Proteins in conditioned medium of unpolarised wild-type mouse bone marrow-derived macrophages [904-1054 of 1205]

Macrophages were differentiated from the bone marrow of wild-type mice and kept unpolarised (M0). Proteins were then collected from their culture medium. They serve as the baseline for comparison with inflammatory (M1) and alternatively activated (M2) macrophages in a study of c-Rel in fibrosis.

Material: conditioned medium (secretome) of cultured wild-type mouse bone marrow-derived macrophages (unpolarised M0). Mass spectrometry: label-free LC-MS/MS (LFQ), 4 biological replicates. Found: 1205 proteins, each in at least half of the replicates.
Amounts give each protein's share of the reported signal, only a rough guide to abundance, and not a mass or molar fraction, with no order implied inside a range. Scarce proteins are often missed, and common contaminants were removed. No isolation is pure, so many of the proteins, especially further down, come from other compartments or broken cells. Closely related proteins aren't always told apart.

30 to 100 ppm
{"gene": "Acat1", "protein_name": "Acetyl-CoA acetyltransferase, mitochondrial", "known_location": "mitochondrion"}
{"gene": "Asns", "protein_name": "Asparagine synthetase [glutamine-hydrolyzing]", "known_location": ""}
{"gene": "Capn2", "protein_name": "Calpain-2 catalytic subunit", "known_location": "cytoplasm and cell membrane"}
{"gene": "Cmpk2", "protein_name": "UMP-CMP kinase 2, mitochondrial", "known_location": "mitochondrion"}
{"gene": "Col18a1", "protein_name": "Collagen alpha-1(XVIII) chain", "known_location": "secreted and extracellular space"}
{"gene": "Col1a1", "protein_name": "Collagen alpha-1(I) chain", "known_location": "secreted and extracellular space"}
{"gene": "Crk", "protein_name": "Adapter molecule crk", "known_location": "cytoplasm and cell membrane"}
{"gene": "Fn1", "protein_name": "Fibronectin", "known_location": "secreted and extracellular space"}
{"gene": "Gm2a", "protein_name": "Ganglioside GM2 activator", "known_location": "lysosome"}
{"gene": "Hk1", "protein_name": "Hexokinase-1", "known_location": "mitochondrion and cytoplasm"}
{"gene": "Lpxn", "protein_name": "Leupaxin", "known_location": "cytoplasm and cell junction"}
{"gene": "Magoh/Magohb", "protein_name": "Protein mago nashi homolog", "known_location": "nucleus and cytoplasm"}
{"gene": "Mcm3", "protein_name": "DNA replication licensing factor MCM3", "known_location": "nucleus and chromosome"}
{"gene": "Mcts1/Mcts2", "protein_name": "Malignant T-cell-amplified sequence 1", "known_location": "cytoplasm"}
{"gene": "Me1", "protein_name": "NADP-dependent malic enzyme", "known_location": "cytoplasm"}
{"gene": "Nqo1", "protein_name": "NAD(P)H dehydrogenase [quinone] 1", "known_location": "cytoplasm and cytosol"}
{"gene": "Parp1", "protein_name": "Poly [ADP-ribose] polymerase 1", "known_location": "chromosome and nucleus"}
{"gene": "Prcp", "protein_name": "Lysosomal Pro-X carboxypeptidase", "known_location": "lysosome"}
{"gene": "Ruvbl1", "protein_name": "RuvB-like 1", "known_location": "nucleus and nucleoplasm"}
{"gene": "Sec23a", "protein_name": "Protein transport protein Sec23A", "known_location": "cytoplasmic vesicle and copii-coated vesicle membrane"}
{"gene": "Sirpa", "protein_name": "Tyrosine-protein phosphatase non-receptor type substrate 1", "known_location": "membrane"}
{"gene": "Swap70", "protein_name": "Switch-associated protein 70", "known_location": "cytoplasm and cell membrane"}
{"gene": "Trem2", "protein_name": "Triggering receptor expressed on myeloid cells 2", "known_location": "cell membrane and secreted"}
{"gene": "Vps26b", "protein_name": "Vacuolar protein sorting-associated protein 26B", "known_location": "cytoplasm and membrane"}

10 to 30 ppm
{"gene": "Abracl", "description": "Costars family protein ABRACL", "known_location": ""}
{"gene": "Actr1b", "description": "Beta-centractin", "known_location": "cytoplasm and cytoskeleton"}
{"gene": "Adprs", "description": "ADP-ribosylhydrolase ARH3", "known_location": "nucleus and cytoplasm"}
{"gene": "Ahcyl2", "description": "Putative adenosylhomocysteinase 3", "known_location": "cytoplasm and microsome"}
{"gene": "Alcam", "description": "CD166 antigen", "known_location": "cell membrane and cell projection"}
{"gene": "Alyref/Alyref2", "description": "THO complex subunit 4", "known_location": "nucleus and cytoplasm"}
{"gene": "Ap1m1", "description": "AP-1 complex subunit mu-1", "known_location": "Golgi and cytoplasmic vesicle"}
{"gene": "Ap2a1", "description": "AP-2 complex subunit alpha-1", "known_location": "cell membrane and membrane"}
{"gene": "Arhgap1", "description": "Rho GTPase-activating protein 1", "known_location": "cytoplasm"}
{"gene": "Arhgap25", "description": "Rho GTPase-activating protein 25", "known_location": ""}
{"gene": "Arrb2", "description": "Beta-arrestin-2", "known_location": "cytoplasm and nucleus"}
{"gene": "Atg7", "description": "Ubiquitin-like modifier-activating enzyme ATG7", "known_location": "cytoplasm and preautophagosomal structure"}
{"gene": "Btf3l4", "description": "Transcription factor BTF3 homolog 4", "known_location": ""}
{"gene": "Btk", "description": "Tyrosine-protein kinase BTK", "known_location": "cytoplasm and cell membrane"}
{"gene": "Camk1", "description": "Calcium/calmodulin-dependent protein kinase type 1", "known_location": "cytoplasm and nucleus"}
{"gene": "Ccdc22", "description": "Coiled-coil domain-containing protein 22", "known_location": "endosome and cytoplasm"}
{"gene": "Cd180", "description": "CD180 antigen", "known_location": "cell membrane"}
{"gene": "Cd9", "description": "CD9 antigen", "known_location": "cell membrane and membrane"}
{"gene": "Cnpy2", "description": "Protein canopy homolog 2", "known_location": "endoplasmic reticulum"}
{"gene": "Comt", "description": "Catechol O-methyltransferase", "known_location": "cytoplasm and cell membrane"}
{"gene": "Cops3", "description": "COP9 signalosome complex subunit 3", "known_location": "cytoplasm and nucleus"}
{"gene": "Cops4", "description": "COP9 signalosome complex subunit 4", "known_location": "cytoplasm and nucleus"}
{"gene": "Copz1", "description": "Coatomer subunit zeta-1", "known_location": "cytoplasm and Golgi"}
{"gene": "Cpped1", "description": "Serine/threonine-protein phosphatase CPPED1", "known_location": "cytoplasm"}
{"gene": "Cpq", "description": "Carboxypeptidase Q", "known_location": "endoplasmic reticulum and Golgi"}
{"gene": "Crkl", "description": "Crk-like protein", "known_location": ""}
{"gene": "Crlf3", "description": "Cytokine receptor-like factor 3", "known_location": "cytoplasm"}
{"gene": "Crot", "description": "Peroxisomal carnitine O-octanoyltransferase", "known_location": "peroxisome"}
{"gene": "Cryzl1", "description": "Quinone oxidoreductase-like protein 1", "known_location": "early endosome"}
{"gene": "Csde1", "description": "Cold shock domain-containing protein E1", "known_location": "cytoplasm and stress granule"}
{"gene": "Csnk2a1", "description": "Casein kinase II subunit alpha", "known_location": "nucleus"}
{"gene": "Ctps2", "description": "CTP synthase 2", "known_location": ""}
{"gene": "Cul1", "description": "Cullin-1", "known_location": ""}
{"gene": "Dazap1", "description": "DAZ-associated protein 1", "known_location": "cytoplasm and nucleus"}
{"gene": "Dhx15", "description": "ATP-dependent RNA helicase DHX15", "known_location": "nucleus and nucleolus"}
{"gene": "Dnajb11", "description": "DnaJ homolog subfamily B member 11", "known_location": "endoplasmic reticulum"}
{"gene": "Dpep2", "description": "Dipeptidase 2", "known_location": "membrane"}
{"gene": "Dpp9", "description": "Dipeptidyl peptidase 9", "known_location": "cytoplasm and cytosol"}
{"gene": "Dynll1", "description": "Dynein light chain 1, cytoplasmic", "known_location": "cytoplasm and cytoskeleton"}
{"gene": "Ecpas", "description": "Proteasome adapter and scaffold protein ECM29", "known_location": "endoplasmic reticulum and endosome"}
{"gene": "Eftud2", "description": "116 kDa U5 small nuclear ribonucleoprotein component", "known_location": "nucleus"}
{"gene": "Eif2s3y", "description": "Eukaryotic translation initiation factor 2 subunit 3, Y-linked", "known_location": ""}
{"gene": "Eif3j1/Eif3j2", "description": "Eukaryotic translation initiation factor 3 subunit J-A", "known_location": "cytoplasm"}
{"gene": "Eif4a3", "description": "Eukaryotic initiation factor 4A-III", "known_location": "nucleus and cytoplasm"}
{"gene": "Eif5b", "description": "Eukaryotic translation initiation factor 5B", "known_location": "cytoplasm"}
{"gene": "Eipr1", "description": "EARP and GARP complex-interacting protein 1", "known_location": "Golgi"}
{"gene": "Farsa", "description": "Phenylalanine--tRNA ligase alpha subunit", "known_location": "cytoplasm"}
{"gene": "Flnb", "description": "Filamin-B", "known_location": "cytoplasm and cell cortex"}
{"gene": "Fubp1", "description": "Far upstream element-binding protein 1", "known_location": "nucleus"}
{"gene": "Gfpt1", "description": "Glutamine--fructose-6-phosphate aminotransferase [isomerizing] 1", "known_location": ""}
{"gene": "Gmps", "description": "GMP synthase [glutamine-hydrolyzing]", "known_location": "cytoplasm and cytosol"}
{"gene": "Grhpr", "description": "Glyoxylate reductase/hydroxypyruvate reductase", "known_location": ""}
{"gene": "Gsdma/Gsdma2", "description": "Gasdermin-A", "known_location": "cytoplasm and perinuclear region"}
{"gene": "Gstp1", "description": "Glutathione S-transferase P 1", "known_location": "cytoplasm and mitochondrion"}
{"gene": "Hal", "description": "Histidine ammonia-lyase", "known_location": ""}
{"gene": "Hibadh", "description": "3-hydroxyisobutyrate dehydrogenase, mitochondrial", "known_location": "mitochondrion"}
{"gene": "Hmga2", "description": "High mobility group protein HMGI-C", "known_location": "nucleus"}
{"gene": "Hsd17b10", "description": "3-hydroxyacyl-CoA dehydrogenase type-2", "known_location": "mitochondrion"}
{"gene": "Hsd17b4", "description": "Peroxisomal multifunctional enzyme type 2", "known_location": "peroxisome"}
{"gene": "Iah1", "description": "Isoamyl acetate-hydrolyzing esterase 1 homolog", "known_location": ""}
{"gene": "Ifi211", "description": "Interferon-activable protein 211", "known_location": "nucleus"}
{"gene": "Il1rn", "description": "Interleukin-1 receptor antagonist protein", "known_location": "secreted and cytoplasm"}
{"gene": "Ipo7", "description": "Importin-7", "known_location": "cytoplasm and nucleus"}
{"gene": "Jpt1", "description": "Jupiter microtubule associated homolog 1", "known_location": "nucleus and cytoplasm"}
{"gene": "Kpna4", "description": "Importin subunit alpha-3", "known_location": "cytoplasm and nucleus"}
{"gene": "Lactb2", "description": "Endoribonuclease LACTB2", "known_location": "mitochondrion"}
{"gene": "Lamp2", "description": "Lysosome-associated membrane glycoprotein 2", "known_location": "lysosome and endosome membrane"}
{"gene": "Lars1", "description": "Leucine--tRNA ligase, cytoplasmic", "known_location": "cytoplasm"}
{"gene": "Lsm3", "description": "U6 snRNA-associated Sm-like protein LSm3", "known_location": "nucleus"}
{"gene": "Lyz1", "description": "Lysozyme C-1", "known_location": "secreted"}
{"gene": "Manf", "description": "Mesencephalic astrocyte-derived neurotrophic factor", "known_location": "secreted and endoplasmic reticulum"}
{"gene": "Map2k1", "description": "Dual specificity mitogen-activated protein kinase kinase 1", "known_location": "cytoplasm and cytoskeleton"}
{"gene": "Mcm4", "description": "DNA replication licensing factor MCM4", "known_location": "nucleus and chromosome"}
{"gene": "Mcm5", "description": "DNA replication licensing factor MCM5", "known_location": "nucleus and chromosome"}
{"gene": "Mfge8", "description": "Lactadherin", "known_location": "membrane and secreted"}
{"gene": "Mpi", "description": "Mannose-6-phosphate isomerase", "known_location": "cytoplasm"}
{"gene": "Myo18a", "description": "Unconventional myosin-XVIIIa", "known_location": "Golgi and cytoplasm"}
{"gene": "Naa15", "description": "N-alpha-acetyltransferase 15, NatA auxiliary subunit", "known_location": "cytoplasm and nucleus"}
{"gene": "Naa50", "description": "N-alpha-acetyltransferase 50", "known_location": "cytoplasm and nucleus"}
{"gene": "Naxd", "description": "ATP-dependent (S)-NAD(P)H-hydrate dehydratase", "known_location": "mitochondrion"}
{"gene": "Nif3l1", "description": "NIF3-like protein 1", "known_location": "cytoplasm and nucleus"}
{"gene": "Nit1", "description": "Deaminated glutathione amidase", "known_location": "mitochondrion and cytoplasm"}
{"gene": "Nrp2", "description": "Neuropilin-2", "known_location": "membrane"}
{"gene": "Nsun2", "description": "RNA cytosine C(5)-methyltransferase NSUN2", "known_location": "nucleus and nucleolus"}
{"gene": "Nudt9", "description": "ADP-ribose pyrophosphatase, mitochondrial", "known_location": "mitochondrion"}
{"gene": "Pafah1b3", "description": "Platelet-activating factor acetylhydrolase IB subunit alpha1", "known_location": "cytoplasm"}
{"gene": "Pdcd6", "description": "Programmed cell death protein 6", "known_location": "endoplasmic reticulum and cytoplasmic vesicle"}
{"gene": "Phf5a", "description": "PHD finger-like domain-containing protein 5A", "known_location": "nucleus"}
{"gene": "Plbd1", "description": "Phospholipase B-like 1", "known_location": "lysosome"}
{"gene": "Ppm1g", "description": "Protein phosphatase 1G", "known_location": "nucleus and membrane"}
{"gene": "Ppp1cc", "description": "Serine/threonine-protein phosphatase PP1-gamma catalytic subunit", "known_location": "cytoplasm and nucleus"}
{"gene": "Prpf8", "description": "Pre-mRNA-processing-splicing factor 8", "known_location": "nucleus"}
{"gene": "Psmd8", "description": "26S proteasome non-ATPase regulatory subunit 8", "known_location": ""}
{"gene": "Psme3", "description": "Proteasome activator complex subunit 3", "known_location": "nucleus and cytoplasm"}
{"gene": "Qars1", "description": "Glutamine--tRNA ligase", "known_location": "cytoplasm and cytosol"}
{"gene": "Rab2a", "description": "Ras-related protein Rab-2A", "known_location": "endoplasmic reticulum and melanosome"}
{"gene": "Rabggta", "description": "Geranylgeranyl transferase type-2 subunit alpha", "known_location": ""}
{"gene": "Ranbp3", "description": "Ran-binding protein 3", "known_location": "cytoplasm and nucleus"}
{"gene": "Rbpj", "description": "Recombining binding protein suppressor of hairless", "known_location": "nucleus and cytoplasm"}
{"gene": "Rcn2", "description": "Reticulocalbin-2", "known_location": "endoplasmic reticulum"}
{"gene": "Rexo2", "description": "Oligoribonuclease, mitochondrial", "known_location": "mitochondrion and cytoplasm"}
{"gene": "Rgs10", "description": "Regulator of G-protein signaling 10", "known_location": "cytoplasm and cytosol"}
{"gene": "Rnf213", "description": "E3 ubiquitin-protein ligase RNF213", "known_location": "cytoplasm and cytosol"}
{"gene": "Rsu1", "description": "Ras suppressor protein 1", "known_location": ""}
{"gene": "Rtcb", "description": "RNA-splicing ligase RtcB homolog", "known_location": "nucleus and cytoplasm"}
{"gene": "Sephs1", "description": "Selenide, water dikinase 1", "known_location": "cell membrane and nucleus"}
{"gene": "Sf3b1", "description": "Splicing factor 3B subunit 1", "known_location": "nucleus"}
{"gene": "Smarcc2", "description": "SWI/SNF complex subunit SMARCC2", "known_location": "nucleus"}
{"gene": "Sms", "description": "Spermine synthase", "known_location": ""}
{"gene": "Snrnp200", "description": "U5 small nuclear ribonucleoprotein 200 kDa helicase", "known_location": "nucleus"}
{"gene": "Snrnp70", "description": "U1 small nuclear ribonucleoprotein 70 kDa", "known_location": "nucleus and nucleoplasm"}
{"gene": "Snrpe", "description": "Small nuclear ribonucleoprotein E", "known_location": "cytoplasm and cytosol"}
{"gene": "Snrpg", "description": "Small nuclear ribonucleoprotein G", "known_location": "cytoplasm and cytosol"}
{"gene": "Srp14", "description": "Signal recognition particle 14 kDa protein", "known_location": "cytoplasm"}
{"gene": "Srp9", "description": "Signal recognition particle 9 kDa protein", "known_location": "cytoplasm"}
{"gene": "Ssbp1", "description": "Single-stranded DNA-binding protein, mitochondrial", "known_location": "mitochondrion"}
{"gene": "Stxbp2", "description": "Syntaxin-binding protein 2", "known_location": ""}
{"gene": "Taok3", "description": "Serine/threonine-protein kinase TAO3", "known_location": "cytoplasm and cell membrane"}
{"gene": "Tardbp", "description": "TAR DNA-binding protein 43", "known_location": "nucleus and cytoplasm"}
{"gene": "Thrap3", "description": "Thyroid hormone receptor-associated protein 3", "known_location": "nucleus and nucleoplasm"}
{"gene": "Tmod3", "description": "Tropomodulin-3", "known_location": "cytoplasm and cytoskeleton"}
{"gene": "Trnt1", "description": "CCA tRNA nucleotidyltransferase 1, mitochondrial", "known_location": "mitochondrion and cytoplasm"}
{"gene": "Uba5", "description": "Ubiquitin-like modifier-activating enzyme 5", "known_location": "cytoplasm and nucleus"}
{"gene": "Ubqln1", "description": "Ubiquilin-1", "known_location": "nucleus and cytoplasm"}
{"gene": "Uchl5", "description": "Ubiquitin carboxyl-terminal hydrolase isozyme L5", "known_location": "cytoplasm and nucleus"}
{"gene": "Vps4b", "description": "Vacuolar protein sorting-associated protein 4B", "known_location": "late endosome membrane"}
{"gene": "Zyx", "description": "Zyxin", "known_location": "cytoplasm and cytoskeleton"}